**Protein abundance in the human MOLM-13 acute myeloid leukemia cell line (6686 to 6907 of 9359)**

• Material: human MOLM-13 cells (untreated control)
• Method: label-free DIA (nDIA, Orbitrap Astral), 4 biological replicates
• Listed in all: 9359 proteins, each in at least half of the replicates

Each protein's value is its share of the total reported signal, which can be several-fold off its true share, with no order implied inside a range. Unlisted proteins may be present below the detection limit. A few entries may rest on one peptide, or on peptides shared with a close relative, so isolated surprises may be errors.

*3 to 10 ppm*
• Protein ABHD13 (ABHD13)
• Tyrosine-protein kinase ABL2 (ABL2)
• Acrosin-binding protein (ACRBP)
• Adiponectin receptor protein 2 (ADIPOR2)
• Aryl hydrocarbon receptor repressor (AHRR)
• AFG2-interacting ribosome maturation factor (AIRIM)
• Centrosome-associated protein ALMS1 (ALMS1)
• Anaphase-promoting complex subunit 13 (ANAPC13)
• Protein angel homolog 2 (ANGEL2)
• Serine/threonine-protein phosphatase 6 regulatory ankyrin repeat subunit C (ANKRD52)
• Annexin A8-like protein 1 (ANXA8L1)
• AP-5 complex subunit beta-1 (AP5B1)
• ADP-ribosylation factor-related protein 1 (ARFRP1)
• Rho GTPase-activating protein 10 (ARHGAP10)
• Rho GTPase-activating protein 25 (ARHGAP25)
• Rho guanine nucleotide exchange factor 39 (ARHGEF39)
• Cyclic AMP-dependent transcription factor ATF-6 alpha (ATF6)
• Ubiquitin-like protein ATG12 (ATG12)
• Bcl2-associated agonist of cell death (BAD)
• Protein BANP (BANP)
• BBSome complex member BBS7 (BBS7)
• B-cell CLL/lymphoma 9-like protein (BCL9L)
• Baculoviral IAP repeat-containing protein 2 (BIRC2)
• BTB/POZ domain-containing protein 10 (BTBD10)
• Uncharacterized protein C14orf119 (C14orf119)
• Complement C1r subcomponent-like protein (C1RL)
• UPF0669 protein C6orf120 (C6orf120)
• Caspase activity and apoptosis inhibitor 1 (CAAP1)
• VWFA and cache domain-containing protein 1 (CACHD1)
• Guided entry of tail-anchored proteins factor CAMLG (CAMLG)
• Peripheral plasma membrane protein CASK (CASK)
• Coiled-coil domain-containing protein 126 (CCDC126)
• Cell cycle progression protein 1 (CCPG1)
• Natural killer cell receptor 2B4 (CD244)
• M-phase inducer phosphatase 3 (CDC25C)
• Cyclin-dependent kinase 17 (CDK17)
• Cyclin-dependent kinase 2-associated protein 1 (CDK2AP1)
• Cyclin-dependent kinase 4 inhibitor D (CDKN2D)
• Centromere protein N (CENPN)
• Inactive glycosyltransferase 25 family member 3 (CERCAM)
• MICOS complex subunit MIC25 (CHCHD6)
• Choline/ethanolamine kinase (CHKB)
• Creatine kinase M-type (CKM)
• Creatine kinase U-type, mitochondrial (CKMT1A)
• Cyclin-dependent kinases regulatory subunit 1 (CKS1B)
• H(+)/Cl(-) exchange transporter 6 (CLCN6)
• Calmin (CLMN)
• Battenin (CLN3)
• Collagen alpha-3(IX) chain (COL9A3)
• Protein disulfide isomerase CRELD2 (CRELD2)
• Rootletin (CROCC)
• CREB-regulated transcription coactivator 3 (CRTC3)
• Macrophage colony-stimulating factor 1 receptor (CSF1R)
• Granulocyte-macrophage colony-stimulating factor receptor subunit alpha (CSF2RA)
• Alpha-catulin (CTNNAL1)
• Sterol 26-hydroxylase, mitochondrial (CYP27A1)
• DEP domain-containing protein 7 (DEPDC7)
• Dehydrogenase/reductase SDR family member 9 (DHRS9)
• Polyprenol dehydrogenase (DHRSX)
• Divergent protein kinase domain 2A (DIPK2A)
• DnaJ homolog subfamily C member 30, mitochondrial (DNAJC30)
• DnaJ homolog subfamily C member 5 (DNAJC5)
• Dynein heavy chain domain-containing protein 1 (DNHD1)
• Ribonuclease 3 (DROSHA)
• tRNA-uridine aminocarboxypropyltransferase 1 (DTWD1)
• Dual specificity tyrosine-phosphorylation-regulated kinase 2 (DYRK2)
• ELL-associated factor 2 (EAF2)
• Extracellular matrix protein 1 (ECM1)
• ER degradation-enhancing alpha-mannosidase-like protein 2 (EDEM2)
• ETS-related transcription factor Elf-2 (ELF2)
• Endoglin (ENG)
• Ephrin type-B receptor 1 (EPHB1)
• Epsin-3 (EPN3)
• Epidermal growth factor receptor kinase substrate 8-like protein 1 (EPS8L1)
• Nuclease EXOG, mitochondrial (EXOG)
• Exostosin-like 2 (EXTL2)
• Protein FAM210B, mitochondrial (FAM210B)
• F-box/LRR-repeat protein 19 (FBXL19)
• F-box only protein 42 (FBXO42)
• F-box only protein 5 (FBXO5)
• F-box only protein 9 (FBXO9)
• Low affinity immunoglobulin gamma Fc region receptor II-a (FCGR2A)
• Ferry endosomal RAB5 effector complex subunit 3 (FERRY3)
• FHF complex subunit HOOK-interacting protein 2B (FHIP2B)
• Choline/ethanolamine transporter FLVCR2 (FLVCR2)
• FYVE and coiled-coil domain-containing protein 1 (FYCO1)
• Tyrosine-protein kinase Fyn (FYN)
• Polypeptide N-acetylgalactosaminyltransferase 6 (GALNT6)
• Gamma-glutamylaminecyclotransferase (GGACT)
• GRB10-interacting GYF protein 1 (GIGYF1)
• GTPase IMAP family member 1 (GIMAP1)
• G-protein coupled receptor family C group 5 member C (GPRC5C)
• Glutathione peroxidase 3 (GPX3)
• Protein Aster-A (GRAMD1A)
• G protein-coupled receptor kinase 5 (GRK5)
• Putative GTP-binding protein 6 (GTPBP6)
• 3-hydroxyanthranilate 3,4-dioxygenase (HAAO)
• Potassium/sodium hyperpolarization-activated cyclic nucleotide-gated channel 4 (HCN4)
• Heat shock protein beta-6 (HSPB6)
• Inhibitor of nuclear factor kappa-B kinase subunit epsilon (IKBKE)
• Pro-interleukin-16 (IL16)
• Inositol polyphosphate-5-phosphatase A (INPP5A)
• Inositol hexakisphosphate kinase 1 (IP6K1)
• KICSTOR complex protein ITFG2 (ITFG2)
• Integrin beta-7 (ITGB7)
• Inositol-trisphosphate 3-kinase C (ITPKC)
• Junction-mediating and -regulatory protein (JMY)
• KAT8 regulatory NSL complex subunit 3 (KANSL3)
• Kelch repeat and BTB domain-containing protein 2 (KBTBD2)
• Kelch repeat and BTB domain-containing protein 7 (KBTBD7)
• Kinesin-like protein KIF18B (KIF18B)
• Keratin, type II cuticular Hb1 (KRT81)
• tRNA wybutosine-synthesizing protein 4 (LCMT2)
• Leucine-rich repeat protein 1 (LRR1)
• Leucine-zipper-like transcriptional regulator 1 (LZTR1)
• ADP-ribose glycohydrolase MACROD1 (MACROD1)
• Repressor of RNA polymerase III transcription MAF1 homolog (MAF1)
• Glycoprotein endo-alpha-1,2-mannosidase (MANEA)
• Dual specificity mitogen-activated protein kinase kinase 6 (MAP2K6)
• Maternal embryonic leucine zipper kinase (MELK)
• tRNA N(3)-cytidine methyltransferase METTL2A (METTL2A)
• E3 ubiquitin-protein ligase MIB1 (MIB1)
• [F-actin]-monooxygenase MICAL2 (MICAL2)
• Misshapen-like kinase 1 (MINK1)
• Meiosis-specific nuclear structural protein 1 (MNS1)
• Methionine-R-sulfoxide reductase B2, mitochondrial (MSRB2)
• Mitochondrial amidoxime-reducing component 1 (MTARC1)
• Methionyl-tRNA formyltransferase, mitochondrial (MTFMT)
• Mitochondrial fission regulator 1-like (MTFR1L)
• Mitochondrial transcription rescue factor 1 (MTRES1)
• Unconventional myosin-XVIIIb (MYO18B)
• Unconventional myosin-Ib (MYO1B)
• N-acetylglucosamine-1-phosphodiester alpha-N-acetylglucosaminidase (NAGPA)
• Baculoviral IAP repeat-containing protein 1 (NAIP)
• Next to BRCA1 gene 1 protein (NBR1)
• Nck-associated protein 5-like (NCKAP5L)
• Natural cytotoxicity triggering receptor 3 ligand 1 (NCR3LG1)
• Bifunctional heparan sulfate N-deacetylase/N-sulfotransferase 2 (NDST2)
• NHS-like protein 2 (NHSL2)
• Protein NipSnap homolog 3B (NIPSNAP3B)
• Nuclear speckle splicing regulatory protein 1 (NSRP1)
• Protein N-terminal asparagine amidohydrolase (NTAN1)
• NTF2-related export protein 2 (NXT2)
• Outer dense fiber protein 2 (ODF2)
• Alpha-1-acid glycoprotein 1 (ORM1)
• Platelet-activating factor acetylhydrolase 2, cytoplasmic (PAFAH2)
• Paralemmin-3 (PALM3)
• Protein mono-ADP-ribosyltransferase PARP12 (PARP12)
• Protein PEAK3 (PEAK3)
• Phosphatase and actin regulator 3 (PHACTR3)
• PRKCA-binding protein (PICK1)
• Protein PIGBOS1 (PIGBOS1)
• GPI ethanolamine phosphate transferase 2, catalytic subunit (PIGG)
• Pleckstrin homology domain-containing family A member 1 (PLEKHA1)
• Pleckstrin homology domain-containing family A member 5 (PLEKHA5)
• Puratrophin-1 (PLEKHG4)
• Patatin-like phospholipase domain-containing protein 7 (PNPLA7)
• Pogo transposable element with KRAB domain (POGK)
• DNA polymerase delta subunit 4 (POLD4)
• DNA-directed RNA polymerase III subunit RPC10 (POLR3K)
• Periostin (POSTN)
• Protease-associated domain-containing protein 1 (PRADC1)
• PRAME family member 17 (PRAMEF17)
• Proline-rich protein 11 (PRR11)
• Proline-rich protein 12 (PRR12)
• Prostamide/prostaglandin F synthase (PRXL2B)
• Proline/serine-rich coiled-coil protein 1 (PSRC1)
• Pentraxin-related protein PTX3 (PTX3)
• PWWP domain-containing protein 2A (PWWP2A)
• Ras-related protein Rab-20 (RAB20)
• Ras-related protein Rab-28 (RAB28)
• Ras-related protein Rab-40C (RAB40C)
• Helicase ARIP4 (RAD54L2)
• RNA exonuclease 1 homolog (REXO1)
• E3 ubiquitin-protein ligase RNF220 (RNF220)
• SAC3 domain-containing protein 1 (SAC3D1)
• S-adenosylmethionine sensor upstream of mTORC1 (SAMTOR)
• Sarcosine dehydrogenase, mitochondrial (SARDH)
• Selenocysteine insertion sequence-binding protein 2-like (SECISBP2L)
• Solute carrier family 25 member 44 (SLC25A44)
• Solute carrier family 2, facilitated glucose transporter member 9 (SLC2A9)
• Solute carrier family 35 member B1 (SLC35B1)
• Sodium- and chloride-dependent taurine transporter (SLC6A6)
• Sorting nexin-33 (SNX33)
• Spindle and centriole-associated protein 1 (SPICE1)
• SPRY domain-containing protein 3 (SPRYD3)
• Signal-transducing adaptor protein 1 (STAP1)
• STE20-related kinase adapter protein alpha (STRADA)
• Serine/threonine/tyrosine-interacting protein (STYX)
• Transcription initiation factor TFIID subunit 12 (TAF12)
• Transcription initiation factor TFIID subunit 4 (TAF4)
• Transcriptional enhancer factor TEF-1 (TEAD1)
• Tectonin beta-propeller repeat-containing protein 1 (TECPR1)
• Tubulin epsilon and delta complex protein 1 (TEDC1)
• Telomeric repeat-binding factor 1 (TERF1)
• Testis-expressed protein 44 (TEX44)
• Transcription factor Dp family member 3 (TFDP3)
• TIMELESS-interacting protein (TIPIN)
• Transmembrane protein 164 (TMEM164)
• Mitochondrial import receptor subunit TOM40B (TOMM40L)
• Two pore channel protein 1 (TPCN1)
• Trafficking protein particle complex subunit 6A (TRAPPC6A)
• Tripartite motif-containing protein 59 (TRIM59)
• tRNA:m(4)X modification enzyme TRM13 homolog (TRMT13)
• Transcription termination factor 1 (TTF1)
• Tubulin alpha-8 chain (TUBA8)
• Gamma-tubulin complex component 5 (TUBGCP5)
• Ubiquitin-conjugating enzyme E2 W (UBE2W)
• E3 ubiquitin-protein ligase UBR3 (UBR3)
• UV-stimulated scaffold protein A (UVSSA)
• WD repeat, SAM and U-box domain-containing protein 1 (WDSUB1)
• Ubiquitin thioesterase OTU1 (YOD1)
• Transcription factor YY2 (YY2)
• Zinc finger and BTB domain-containing protein 11 (ZBTB11)
• Zinc finger and BTB domain-containing protein 2 (ZBTB2)
• Zinc finger and BTB domain-containing protein 40 (ZBTB40)
• Probable ribonuclease ZC3H12C (ZC3H12C)
• Zinc finger CCCH domain-containing protein 8 (ZC3H8)
• Zinc finger FYVE domain-containing protein 21 (ZFYVE21)
• Zinc finger protein 524 (ZNF524)
• Zinc finger protein 556 (ZNF556)
• Zinc finger and SCAN domain-containing protein 21 (ZSCAN21)